Title: Gallus gallus NUDT1 Oxidized purine nucleoside triphosphate hydrolase

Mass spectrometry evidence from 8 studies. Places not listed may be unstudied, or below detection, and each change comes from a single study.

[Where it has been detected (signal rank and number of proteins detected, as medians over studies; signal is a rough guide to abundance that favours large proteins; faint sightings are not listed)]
• midbrain	no. 840 of 5800 (1 study)
• DT40 cells	no. 1100 of 5100 (2 studies, 980 to 1200)
• liver	no. 1400 of 5300 (1 study)
• bursa of Fabricius (Gallus gallus with Reticuloendotheliosis virus)	no. 2200 of 5600 (1 study)
• embryonic fibroblasts	no. 1500 of 2300 (1 study)
• chondrogenic micromass culture	no. 2700 of 5900 (1 study)
• brain	no. 3600 of 6300 (1 study)

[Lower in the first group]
• chondrogenic micromass cultures from chicken embryonic limb bud chondroprogenitor cells; day 6 vs day 1 of chondrogenic culture: 1.5x (n=3)